# Rab13, Ras-related protein Rab-13 in Mus musculus [Q9DD03]

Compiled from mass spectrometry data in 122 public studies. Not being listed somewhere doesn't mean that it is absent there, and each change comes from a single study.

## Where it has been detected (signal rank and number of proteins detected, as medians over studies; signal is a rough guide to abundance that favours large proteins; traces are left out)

- cytotoxic T cells; #420 of 6800 (2 studies, 410 to 430)
- subcutaneous adipose tissue; #680 of 8700 (1 study)
- visceral adipose tissue; #720 of 8700 (1 study)
- cardiomyocytes; #1000 of 5500 (1 study)
- thoracic aorta; #1300 of 7900 (1 study)
- tendon; #1000 of 2300 (1 study)
- cortical GFP-negative cells; #1200 of 3200 (1 study)
- cecal submucosal edema; #1000 of 2100 (1 study)
- gonadal adipose tissue; #2000 of 6400 (1 study)
- glomeruli; #2500 of 9700 (1 study)
- spinal cord stem cell cultures; #2500 of 7700 (1 study)
- subcutaneous white adipose tissue; #2300 of 6100 (3 studies, 2200 to 4400)
- GT1-7 cells; #1900 of 4200 (1 study)
- embryonic fibroblasts; #2600 of 6900 (7 studies, 390 to 4600)
- glomerulus; #2500 of 6200 (2 studies, 1700 to 3300)
- epididymal white adipose tissue; #2400 of 5500 (4 studies, 2200 to 3600)
- Hepa 1-6 cells; #3000 of 7800 (1 study)
- cerebellum; #2900 of 6900 (3 studies, 1700 to 4600)
- C2C12 cells; #2800 of 6100 (2 studies, 990 to 4500)
- cortical astrocytes; #2900 of 6500 (1 study)
- lung; #3100 of 7400 (8 studies, middle half 2700 to 3500)
- colon; #3500 of 9400 (2 studies, 1400 to 5600)
- testis; #3500 of 9500 (2 studies, 2900 to 4200)
- NIH-3T3 cells; #2800 of 5700 (3 studies, 2800 to 4500)
- liver sinusoidal endothelial cells; #3100 of 6500 (1 study)
- quadriceps muscle; #2400 of 4000 (1 study)
- bone marrow-derived macrophages; #3400 of 7800 (3 studies, 320 to 4000)
- colon epithelial cells; #3200 of 6800 (3 studies, 3100 to 4600)
- Y1 cells; #2300 of 3400 (1 study)
- adipose tissue; #3200 of 6500 (1 study)
- heart; #3100 of 6000 (2 studies, 1900 to 4200)
- mesangial cells; #2400 of 3500 (1 study)
- podocytes; #3100 of 5500 (2 studies, 1700 to 4400)
- dentate gyrus; #2900 of 4700 (1 study)
- B16-F10 cells; #3600 of 7400 (1 study)
- liver endothelial cells; #2700 of 4100 (1 study)
- gastric epithelial cells; #2800 of 4400 (1 study)
- ovary; #3500 of 6900 (2 studies)
- brown adipose tissue; #3400 of 6000 (5 studies, 1400 to 3700)
- lung tumor; #3300 of 5500 (1 study)
- gonadal white adipocytes; #3900 of 7600 (1 study)
- large intestine; #3900 of 7300 (1 study)
- kidney; #3900 of 7100 (8 studies, middle half 3600 to 4600)
- spleen; #4200 of 8100 (5 studies, 1500 to 5200)
- fibroblasts; #4200 of 7900 (1 study)
- hepatoma cells; #4400 of 8600 (1 study)
- MEF cells; #3400 of 5100 (1 study)
- diaphragm; #3700 of 6100 (1 study)
- cardiac outflow tract; #3800 of 6200 (1 study)
- stomach; #4300 of 7700 (3 studies, 3700 to 4400)
- brain endothelial cells; #4200 of 7200 (1 study)
- retina; #3900 of 6100 (5 studies, 3000 to 5200)
- mIMCD3 cells; #3700 of 5500 (1 study)
- intestinal epithelial cells; #4300 of 7300 (1 study)
- neural retina; #3700 of 5300 (1 study)
- Ba/F3 cells; #3800 of 5700 (1 study)
- lung fibroblasts; #4300 of 7100 (1 study)
- liver; #4200 of 6500 (15 studies, middle half 3600 to 4600)
- mast cells; #4200 of 6600 (1 study)
- ML-1 cells; #4400 of 7100 (1 study)
- cortex; #4400 of 6700 (1 study)
- hepatocytes; #4600 of 7100 (2 studies)
- forebrain; #4700 of 7600 (1 study)
- brain; #4900 of 7600 (5 studies, 970 to 5800)
- bone marrow; #5000 of 7600 (2 studies, 4200 to 5700)
- MIN6 cells; #5300 of 8300 (1 study)
- intestine; #5300 of 8000 (1 study)
- kidney glomerulus; #6100 of 8800 (1 study)

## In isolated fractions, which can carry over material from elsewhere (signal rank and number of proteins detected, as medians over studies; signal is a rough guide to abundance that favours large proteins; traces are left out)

- E0771 LM2 cells, plasma membrane; #60 of 3300 (1 study)
- cultured cancer cell lines, extracellular vesicles; #140 of 1400 (1 study)
- striatum, synaptosomes; #370 of 7800 (1 study)
- B16-F10 cells, extracellular vesicles; #240 of 1300 (1 study)
- brain microvessels, microvascular fragments; #990 of 9100 (1 study)

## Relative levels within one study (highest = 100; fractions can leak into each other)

- gonadal adipose tissue 100, subcutaneous white adipose tissue 88, spleen 66, lung 65, down to liver 35
- fractions of 4T1 cells: small extracellular vesicles 100, large extracellular vesicles 30, blebbisomes 21, 2800 g pellet 14, down to motile vesicles 9

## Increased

- Compound 27 Elovl1 inhibitor (7 days) vs vehicle [membrane fraction of bone marrow cells from INR leukemic mice co-cultured with bone marrow endothelial cells]: 1.7-fold (n=3)
- IgE and IL-4 vs untreated [cultured primary mouse mast cells]: 1.9-fold (n=4)
- GCN2iB vs DMSO, in low arginine medium [mouse MBEC4 brain microvascular endothelial cells]: 1.5-fold (n=3)
- Mov10l1 conditional knockout vs littermate control [testes of adult mice]: 2.1-fold (n=5)

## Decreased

- Emc3 knockout vs floxed control [brown adipose tissue of mice]: 1.6-fold (n=3)
- wild-type C. rodentium-attached cells (6 dpi) vs uninfected [EpCAM+ colonic epithelial cells sorted from distal colon of C57BL/6 mice]: 1.5-fold (n=3)
- CRM12 C. rodentium-attached cells (6 dpi) vs uninfected [EpCAM+ colonic epithelial cells sorted from distal colon of C57BL/6 mice]: 1.4-fold (n=3)
- day 3 vs day 0 of reprogramming, CYLD-deficient [mouse embryonic fibroblasts and early iPSC colonies during reprogramming with Yamanaka factors]: 1.6-fold (n=3)
- Elp3 knockout vs control, both with 50 nM rapamycin [mouse EPP2 pancreatic cancer cells with doxycycline-induced Cas9]: quantified only in control rapamycin (n=5)
- IgE and IL-33 vs untreated [cultured primary mouse mast cells]: 1.5-fold (n=4)
- low arginine vs normal arginine medium, both with DMSO [mouse MBEC4 brain microvascular endothelial cells]: 1.7-fold (n=3)

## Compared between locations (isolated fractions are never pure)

- MoVes vs small EVs [extracellular vesicles from mouse 4T1 breast cancer cells]: 9-fold lower (n=3)
- MoVes vs large EVs [extracellular vesicles from mouse 4T1 breast cancer cells]: 3.3-fold lower (n=3)
- GFP-positive interneurons vs GFP-negative cells, both from sham mice [Mus musculus]: 1.9-fold higher (n=6)

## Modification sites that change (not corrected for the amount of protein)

- Y37 phosphotyrosine (Q9DD03): Fgfr2 lacking exon 18 vs full-length Fgfr2 [mouse NMuMG mammary epithelial cells stably expressing the indicated construct]: 1.6-fold higher (n=3)
- Y5 phosphorylation (Q9DD03): Fgfr2 lacking exon 18 overexpression vs GFP [mouse NMuMG mammary epithelial cells stably expressing the indicated construct]: quantified only in Fgfr2-dE18 (n=4)
- Y5 phosphorylation (Q9DD03): Fgfr2 lacking exon 18 vs full-length Fgfr2 [mouse NMuMG mammary epithelial cells stably expressing the indicated construct]: 2.2-fold higher (n=4)